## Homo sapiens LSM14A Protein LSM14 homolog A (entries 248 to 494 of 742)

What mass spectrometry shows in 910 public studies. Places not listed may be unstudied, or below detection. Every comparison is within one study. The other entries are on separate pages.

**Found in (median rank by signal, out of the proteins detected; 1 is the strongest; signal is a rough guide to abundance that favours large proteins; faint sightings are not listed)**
* breast tumor	#2000 of 4600 (5 studies, 1700 to 3000)
* AML cells	#2200 of 5800 (4 studies, 1400 to 3000)
* KM12L4a cells	#2200 of 5600 (1 study)
* AMO-1 cells	#2100 of 5300 (1 study)
* CD3+ T cells	#1600 of 3100 (1 study)
* glioma stem cells	#2700 of 8500 (2 studies, 960 to 4400)
* T47D cells	#1900 of 4300 (6 studies, 1300 to 2100)
* iPSC-derived myoblasts	#2200 of 5700 (1 study)
* U1 cells (Homo sapiens with Human immunodeficiency virus 1)	#2300 of 6400 (1 study)
* RPTEC/TERT1 cells	#1700 of 3300 (2 studies, 1500 to 1900)
* iPSC-derived astrocytes	#2400 of 6900 (3 studies, 2300 to 2600)
* GP2d cells	#2300 of 6200 (1 study)
* Expi293F cells	#1700 of 3400 (1 study)
* lung	#2500 of 7300 (4 studies, 1400 to 3700)
* iPSC-derived cardiac cells	#2400 of 6800 (1 study)
* iPSC-derived cortical neurons	#2200 of 5500 (2 studies, 2100 to 2300)
* Caki-2 cells	#1700 of 3300 (1 study)
* JHOC-5 cells	#2400 of 6900 (2 studies, 2200 to 2700)
* OCI-AML3 cells	#1900 of 4300 (3 studies, 1400 to 2300)
* medulloblastoma tumor	#2700 of 8300 (1 study)
* Caki-1 cells	#1700 of 3400 (1 study)
* induced neurons	#2600 of 7600 (3 studies, 2400 to 3900)
* SiHa cells (Homo sapiens with Human papillomavirus type 16)	#1900 of 3900 (1 study)
* Mono-Mac-6 cells	#2300 of 6000 (1 study)
* 22Rv1 cells	#2200 of 5600 (6 studies, 1100 to 2800)
* OE19 cells	#1700 of 3200 (1 study)
* SNU-C5 cells	#2700 of 8000 (1 study)
* OCI-Ly1 cells	#2700 of 7900 (1 study)
* mammary epithelial and breast cancer cell lines	#2000 of 4300 (1 study)
* tonsil	#2100 of 5000 (1 study)
* HUVEC	#2600 of 7500 (4 studies, 2100 to 3100)
* MDA-MB-231 cells	#2300 of 5700 (21 studies, middle half 1900 to 3000)
* liver sinusoidal endothelial cells	#2500 of 6800 (1 study)
* HT-29 cells	#2600 of 7500 (5 studies, 1500 to 3100)
* cortical organoids	#2100 of 4900 (4 studies, 1400 to 2500)
* NCI-H2030 cells	#2300 of 5600 (2 studies, 2200 to 2400)
* NB1 cells	#2800 of 8300 (2 studies, 2200 to 3300)
* fibroblasts (Homo sapiens with human cytomegalovirus)	#2500 of 6600 (1 study)
* A375 cells	#2400 of 6000 (13 studies, middle half 2000 to 2900)
* iPS cells	#1900 of 3800 (4 studies, 1800 to 2100)
* HFFF-TERT fibroblasts	#2500 of 6900 (2 studies, 2400 to 2600)
* cerebellum	#1900 of 3800 (1 study)
* pheochromocytoma cells	#1800 of 3600 (1 study)
* SK-HEP-1 cells	#1900 of 3600 (1 study)
* ovarian tumor	#2600 of 7300 (3 studies, 2200 to 3000)
* 1BR3-hTERT cells	#2600 of 7400 (1 study)
* colorectal cancer organoids	#2400 of 6300 (2 studies, 2200 to 2700)
* RPE1 cells	#2100 of 4600 (3 studies, 2000 to 2700)
* iPSC-derived astrocytes (Homo sapiens with JC polyomavirus)	#2700 of 7600 (1 study)
* RD cells	#2700 of 7700 (2 studies, 2300 to 3200)
* CD34+ bone marrow cells	#2000 of 4100 (1 study)
* keratinocytes	#2000 of 4200 (3 studies, 1500 to 2500)
* KM12 cells	#2500 of 6700 (1 study)
* Huh7 cells (Homo sapiens with MERS coronavirus)	#2600 of 6900 (1 study)
* head and neck squamous cell carcinoma tumor	#3000 of 9200 (1 study)
* iPSC-derived midbrain progenitor cells	#2500 of 6700 (1 study)
* MCF10A cells	#2600 of 7200 (5 studies, 1600 to 3200)
* liver spheroids	#2400 of 5900 (1 study)
* cultured breast cell line	#2600 of 6900 (1 study)
* pericytes (Homo sapiens with Severe acute respiratory syndrome coronavirus 2)	#2500 of 6500 (1 study)
* SCC13 cells	#2100 of 4400 (1 study)
* BT-20 cells	#2400 of 6000 (2 studies, 2200 to 2700)
* HCCLM3 cells	#2400 of 5800 (1 study)
* colorectal tumor	#3100 of 10000 (1 study)
* HL-60 cells	#2400 of 5700 (3 studies, 1300 to 2700)
* HMEC-1 cells	#1800 of 3300 (1 study)
* bronchial epithelial cells (Homo sapiens with Severe acute respiratory syndrome coronavirus 2)	#2300 of 5400 (1 study)
* HFFF-TERT fibroblasts (Homo sapiens with Vaccinia virus)	#2600 of 6900 (2 studies)
* pancreatic cancer cells	#2500 of 6300 (3 studies, 2100 to 3800)
* HFFF-TERT fibroblasts (Homo sapiens with human cytomegalovirus)	#2700 of 7300 (1 study)
* HFFF2 cells	#2600 of 6700 (1 study)
* Calu-3 cells	#2700 of 7400 (2 studies, 2100 to 3400)
* SKOV3-IP1 cells	#2500 of 6300 (1 study)
* monocytes	#1800 of 3100 (2 studies, 1500 to 2000)
* colon cancer cells	#2500 of 6100 (1 study)
* A431/CCKBR cells	#1900 of 3500 (1 study)
* prostate tumor orthograft (Homo sapiens with Mus musculus)	#1700 of 3000 (1 study)
* colon	#2200 of 4800 (3 studies, 1900 to 2800)
* THP-1 cells	#2500 of 6100 (9 studies, middle half 2000 to 2600)
* thymus	#1800 of 3100 (1 study)
* A431 cells	#2900 of 8000 (2 studies, 1600 to 4100)
* LNCaP cells	#2500 of 6100 (6 studies, 2100 to 3300)
* jejunal enteroids	#2600 of 6700 (1 study)
* Patu-T cells	#1700 of 2800 (1 study)
* HaCaT cells	#2700 of 7100 (4 studies, 1900 to 3100)
* NCI-H1568 cells	#2700 of 7200 (1 study)
* PSN1 cells	#3100 of 8900 (1 study)
* pericytes (Homo sapiens with Human immunodeficiency virus 1 with Severe acute respiratory syndrome coronavirus 2)	#2600 of 6500 (1 study)
* A549 cells (Homo sapiens with Simian adenovirus Y25 with Severe acute respiratory syndrome coronavirus 2)	#2600 of 6400 (1 study)
* lung microvascular endothelial cells	#2200 of 4600 (1 study)
* medulloblastoma	#2900 of 7700 (2 studies, 2700 to 3100)
* glioblastoma cells	#2700 of 6800 (4 studies, 1800 to 3900)
* THP-1 macrophages	#2500 of 5500 (5 studies, 2300 to 3400)
* skin tumor	#2700 of 6500 (1 study)
* HD-MB03 cells	#2200 of 4300 (2 studies, 2100 to 2200)
* U251 cells	#2400 of 5400 (3 studies, 2200 to 3400)
* lung tumor	#2700 of 6600 (3 studies, 2300 to 3900)
* HMC3 cells	#3000 of 8100 (2 studies, 2900 to 3100)
* TT cells	#3000 of 8100 (1 study)
* Huh-7 Lunet cells	#1700 of 2700 (1 study)
* MIA PaCa-2 cells	#2600 of 6100 (9 studies, middle half 2300 to 2800)
* hepatic stellate cells	#2700 of 6400 (1 study)
* ECRF24 cells	#1900 of 3300 (1 study)
* MEL202 R625G-DEG cells	#3000 of 7900 (1 study)
* skin-derived mast cells	#2100 of 4100 (1 study)
* AML blasts	#2400 of 5000 (1 study)
* GSC456 glioblastoma stem cells	#2800 of 7000 (1 study)
* cancer cell lines	#2800 of 6900 (2 studies, 2000 to 3600)
* pericytes	#2700 of 6500 (1 study)
* Huh7 cells (Homo sapiens with SARS coronavirus)	#2700 of 6500 (1 study)
* coronary artery endothelial cells	#2300 of 4800 (2 studies, 1600 to 3000)
* blastocyst	#2600 of 5800 (1 study)
* jejunal mucosa	#2700 of 6400 (1 study)
* jejunal enterocytes	#2600 of 6200 (1 study)
* OECM-1 cells	#2800 of 6700 (1 study)
* A549 cells (Homo sapiens with Influenza B virus)	#2500 of 5300 (1 study)
* dental pulp stem cells	#2200 of 4400 (1 study)
* ChiPS4 cells	#2100 of 3900 (1 study)
* CD4+ CAR-T cells	#2400 of 5100 (1 study)
* PL45 cells	#1700 of 2500 (1 study)
* iPSC-derived endothelial cells	#2800 of 6700 (1 study)
* synovial fibroblasts	#2200 of 4100 (2 studies, 1100 to 3300)
* stem cell-derived islets	#2400 of 4700 (1 study)
* pancreatic duct-like organoids	#2500 of 5200 (2 studies, 2300 to 2700)
* pelvis bone marrow	#2600 of 5500 (1 study)
* OV81.2 cells	#3000 of 7200 (1 study)
* HepG2 cells	#2700 of 6200 (19 studies, middle half 2100 to 3200)
* DAOY cells	#2700 of 5900 (2 studies, 2000 to 3400)
* peripheral blood AML blasts	#2600 of 5500 (1 study)
* Caco-2 cells	#2500 of 5200 (5 studies, 1100 to 3000)
* SK-N-BE(2)-C cells	#2400 of 4700 (1 study)
* naive pluripotent stem cells	#2300 of 4300 (1 study)
* NCI-H1650 cells	#2000 of 3300 (1 study)
* PNT1A cells	#2600 of 5300 (1 study)
* retinal pigment epithelium	#3000 of 7100 (1 study)
* JJN-3 cells	#3200 of 8400 (1 study)
* induced hepatocytes	#2700 of 5900 (1 study)
* U2OS cells	#3000 of 7000 (8 studies, middle half 2900 to 3200)
* choroid plexus organoids	#2800 of 6300 (1 study)
* skin fibroblasts	#2400 of 4500 (5 studies, 790 to 2800)
* Huh7 cells (Homo sapiens with Severe acute respiratory syndrome coronavirus 2)	#2700 of 5900 (2 studies, 2100 to 3400)
* Calu-3 cells (Homo sapiens with Severe acute respiratory syndrome coronavirus 2)	#3100 of 7400 (3 studies, 2000 to 3200)
* SK-N-BE(2) cells (Homo sapiens with Human alphaherpesvirus 3)	#2700 of 5600 (1 study)
* stem cell-derived cardiomyocyte aggregates	#2200 of 4000 (1 study)
* DKFZ-BT66 cells	#2700 of 5700 (1 study)
* 293T cells	#3100 of 7600 (1 study)
* EA.hy926 cells	#3200 of 7900 (2 studies, 2000 to 4300)
* microglia	#3000 of 7200 (1 study)
* epidermis of skin equivalent	#2200 of 3700 (1 study)
* dermal microvascular endothelial cells	#2900 of 6700 (2 studies, 2200 to 3700)
* SK-MEL-2 cells	#2900 of 6600 (1 study)
* 293T cells (Homo sapiens with Severe acute respiratory syndrome coronavirus 2)	#3100 of 7600 (1 study)
* OKF6/TERT1 cells	#2300 of 4100 (1 study)
* skin	#2400 of 4700 (3 studies, 1900 to 3700)
* dermal lymphatic endothelial cells	#2400 of 4600 (1 study)
* NCI-H929 cells	#3300 of 8500 (1 study)
* PC-3 cells	#3000 of 6900 (7 studies, 1200 to 4200)
* SW480 and SW620 cells	#2200 of 3700 (1 study)
* SNU-387 cells	#2900 of 6300 (2 studies, 2500 to 3200)
* frontal lobe	#2000 of 3000 (1 study)
* BeWo b30 cells	#2300 of 4000 (1 study)
* prostate cancer cells	#3300 of 8400 (2 studies, 1900 to 4800)
* osteosarcoma cells	#3000 of 7100 (1 study)
* MelJuSo cells	#2600 of 5000 (2 studies, 2100 to 3100)
* SK-N-BE(2) cells	#2900 of 6600 (2 studies, 2400 to 3400)
* midbrain organoids	#2400 of 4400 (2 studies, 1500 to 3300)
* enteroids	#2900 of 6300 (1 study)
* rectal cancer	#2300 of 4000 (1 study)
* imBMEP-A cells	#2200 of 3500 (1 study)
* MUTZ-3 cells	#2400 of 4200 (1 study)
* intestinal organoid monolayers (Homo sapiens with microbial community)	#2900 of 6300 (1 study)
* exocrine pancreas	#2800 of 5800 (2 studies, 2700 to 2900)
* colon goblet cells	#3000 of 6800 (1 study)
* QH cells	#2200 of 3500 (1 study)
* BT-549 cells	#3100 of 7000 (3 studies, 1600 to 3400)
* myoblasts	#2200 of 3400 (1 study)
* fibroblasts	#3100 of 7000 (4 studies, 2300 to 3500)
* HFF-1 cells	#3200 of 7200 (2 studies, 2900 to 3400)
* MO3.13 cells	#2100 of 3100 (1 study)
* SU.86.86 cells	#3300 of 7900 (1 study)
* peripheral blood leukemia cells	#2800 of 5600 (3 studies, 2500 to 3300)
* peripheral blood leukocytes	#2400 of 4100 (1 study)
* pancreatic tumor	#3400 of 8200 (2 studies, 2200 to 4700)
* JeKo-1 cells	#2800 of 5500 (1 study)
* OVCAR-8 cells	#3000 of 6300 (2 studies, 2300 to 3700)
* MD55A3 cells	#3300 of 7700 (1 study)
* umbilical vein endothelial cells	#2800 of 5600 (4 studies, 1300 to 3200)
* pancreas	#2800 of 5400 (4 studies, 1000 to 3400)
* colorectal adenoma	#2700 of 5200 (2 studies, 2100 to 3400)
* MEG-01 cells	#3300 of 7300 (2 studies, 2600 to 4000)
* myoblasts (Homo sapiens with Zika virus)	#2200 of 3300 (1 study)
* 143B cells	#2600 of 4500 (1 study)
* HFFF-TERT fibroblasts (Homo sapiens with Human betaherpesvirus 5)	#3200 of 7000 (2 studies, 2600 to 3800)
* oral squamous cell carcinoma	#2600 of 4600 (1 study)
* low-grade serous ovarian carcinoma cell lines	#2800 of 5500 (1 study)
* bone marrow mesenchymal stem cells	#3200 of 7100 (1 study)
* U-87 MG cells	#3400 of 7900 (2 studies, 2000 to 4800)
* N/TERT-1 keratinocytes	#3200 of 6900 (1 study)
* hESC-derived organoids	#3300 of 7200 (1 study)
* intermediate monocytes	#2500 of 4100 (1 study)
* HCC1937 cells	#2500 of 4100 (1 study)
* transplanted colon organoids	#2700 of 4700 (1 study)
* bone marrow mesenchymal stromal cells	#2700 of 4800 (2 studies, 2500 to 3000)
* granulosa cells	#2600 of 4600 (1 study)
* BT40 cells	#2700 of 4600 (1 study)
* H226 cells	#2200 of 3100 (1 study)
* hepatocytes	#2700 of 4800 (4 studies, 2300 to 2800)
* brain microvascular endothelial cells	#2600 of 4500 (4 studies, 2300 to 3300)
* HaCaT cells (Homo sapiens with Human alphaherpesvirus 1)	#3000 of 5800 (1 study)
* HT-1080 cells	#2800 of 5000 (5 studies, 2500 to 3800)
* fibroblasts (Homo sapiens with Human betaherpesvirus 5)	#3300 of 6900 (1 study)
* liver	#3100 of 6100 (5 studies, 2300 to 4700)
* cholangiocytes	#3400 of 7500 (1 study)
* cardiac organoids	#2900 of 5200 (2 studies, 2500 to 3200)
* K029A cells	#3300 of 6600 (1 study)
* skin organoid epidermis	#3400 of 7100 (1 study)
* hippocampal graft (Homo sapiens with Mus musculus)	#3500 of 7600 (1 study)
* lentoid bodies	#3700 of 8700 (1 study)
* tumor	#3200 of 6200 (1 study)
* exocrine pancreas parenchyma	#3100 of 5900 (1 study)
* cancer-associated fibroblasts	#3300 of 6700 (2 studies, 2600 to 4100)
* kidney	#2600 of 4200 (2 studies, 2400 to 2900)
* SUM159PT cells	#3000 of 5500 (3 studies, 2500 to 3100)
* iPSC-derived cardioids	#2700 of 4600 (1 study)
* ovarian carcinoma	#2700 of 4400 (1 study)
* Hs 578T cells	#3100 of 5600 (2 studies, 2400 to 3700)
* brain	#2900 of 5100 (3 studies, 2900 to 3900)
* THP-1 macrophages (Homo sapiens with Vaccinia virus)	#3500 of 7200 (1 study)
* H4 cells	#2900 of 5100 (1 study)
* articular chondrocytes	#3500 of 7200 (1 study)
* BJ-5ta cells	#3300 of 6400 (1 study)
* blood platelets	#2600 of 4100 (1 study)
* iPSC-derived dopaminergic neurons	#3900 of 8800 (1 study)
* iPSC-derived microglia	#3400 of 6700 (2 studies, 3000 to 3800)
* N/TERT keratinocytes	#2900 of 4700 (1 study)
* RH36 cells	#2700 of 4300 (1 study)
* dermal fibroblasts	#3200 of 5800 (5 studies, 720 to 3700)
* HBEC3-KT cells	#2800 of 4600 (1 study)
* left atrium	#3100 of 5300 (1 study)
* anterior lens capsule	#3100 of 5500 (1 study)
* SK-MEL-239 cells	#2900 of 4700 (1 study)
* differentiated neural progenitor cells	#3200 of 5900 (1 study)
* dentate gyrus	#3000 of 4900 (1 study)
* hippocampus	#3100 of 5300 (1 study)
* cerebral cortex	#3200 of 5600 (1 study)
* UM-UC-3 cells	#3100 of 5200 (1 study)
* H441 cells	#3800 of 7700 (2 studies, 3700 to 3800)